Zinc finger protein Gfi-1 (GFI1) in Homo sapiens [Q99684]

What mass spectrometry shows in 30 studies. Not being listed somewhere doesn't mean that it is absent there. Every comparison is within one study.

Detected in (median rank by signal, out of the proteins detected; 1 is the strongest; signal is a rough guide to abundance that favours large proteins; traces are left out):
• OCI cells  no. 1300 of 2900 (1 study)
• Merkel cell carcinoma xenograft tumor (Homo sapiens with Mus musculus)  no. 3200 of 11000 (1 study)
• Kasumi-1 cells  no. 2400 of 4500 (3 studies, 1900 to 2600)
• THP-1 cells  no. 2900 of 6100 (8 studies, middle half 2700 to 3300)
• ME-1 cells  no. 3000 of 5800 (1 study)
• PLB-985 cells  no. 3100 of 5900 (1 study)
• OCI-AML5 cells  no. 3200 of 5900 (1 study)
• HEL92.1.7 cells  no. 3300 of 5800 (1 study)
• OCI-AML2 cells  no. 3100 of 5200 (2 studies, 2800 to 3400)
• U937 cells  no. 3400 of 5400 (4 studies, 2900 to 4300)
• MOLM-13 cells  no. 4100 of 7600 (2 studies, 3700 to 4500)
• ML-2 cells  no. 3600 of 5800 (1 study)
• NB4 cells  no. 3700 of 6000 (1 study)
• PL-21 cells  no. 3800 of 5700 (1 study)
• OCI-AML3 cells  no. 3900 of 6000 (1 study)
• HL-60 cells  no. 3900 of 5700 (1 study)
• MV4-11 cells  no. 4200 of 6700 (3 studies, 3500 to 4500)
• SIG-M5 cells  no. 3900 of 5800 (1 study)
• T-ALL cells  no. 4500 of 7500 (1 study)
• MM1 cells  no. 4100 of 5900 (1 study)
• SKM-1 cells  no. 4200 of 6000 (1 study)
• Mono-Mac-6 cells  no. 4200 of 6000 (1 study)
• KBM-7 cells  no. 4900 of 7500 (1 study)
• TEX cells  no. 4600 of 6800 (1 study)
• CD4+ T cells  no. 5000 of 7700 (1 study)
• COR-L24 cells  no. 5500 of 8500 (1 study)
• leukemic stem/progenitor cells  no. 5400 of 7800 (1 study)

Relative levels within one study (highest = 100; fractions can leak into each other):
• haematopoietic and lymphoid cancer cell lines 100, autonomic ganglia cancer cell lines 38, biliary tract cancer cell lines 37, pleura cancer cell lines 29, down to prostate cancer cell lines 16
• Kasumi-1 cells 100, ME-1 cells 85, PLB-985 cells 71, THP-1 cells 69, down to KG-1 cells 19
• CCRF-HSB-2 cells 100, KARPAS-45 cells 94, RPMI-8402 cells 88, MHH-CALL-2 cells 88, down to KOPN-8 cells 25

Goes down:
• venetoclax-azacitidine resistant subline vs parental, in human HL-60 acute myeloid leukemia cells: 2.6-fold (n=4)
• compound T (48 h) vs DMSO, in human NCI-H660 cells: 2-fold (n=3)
• Semliki Forest virus infection vs mock, in human THP-1 cells: 2-fold (n=4)
• PMA-differentiated M0 macrophages vs undifferentiated THP-1 monocytes, in PMA-differentiated human THP-1 macrophages vs human THP-1 cells: quantified only in THP-1 monocytes (n=3)

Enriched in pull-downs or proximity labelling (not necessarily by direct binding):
• GFP-NRBP1 pull-down vs wild-type cells (no GFP), both treated with 0.5 M sorbitol for 30 min, in anti-GFP pull-downs from human HEK293 cells: 2.8-fold (n=5, technical repeats)
• C/EBPα p42-BirA vs BirA alone, in neutravidin pull-downs of biotinylated proteins from human NB4 cells expressing BirA ligase: 6.3-fold (n=8)
• C/EBPα p30-BirA vs BirA alone, in neutravidin pull-downs of biotinylated proteins from human NB4 cells expressing BirA ligase: 5.1-fold (n=4)
• anti-GFI1 pull-down vs IgG control, in anti-GFI1 or IgG pull-downs from human THP-1 cells: 18-fold (n=3)

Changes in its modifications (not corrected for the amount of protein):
• S20 phosphorylation (Q99684): activation for 6 h vs unstimulated, in human Jurkat T cells: 1.6-fold higher (n=3)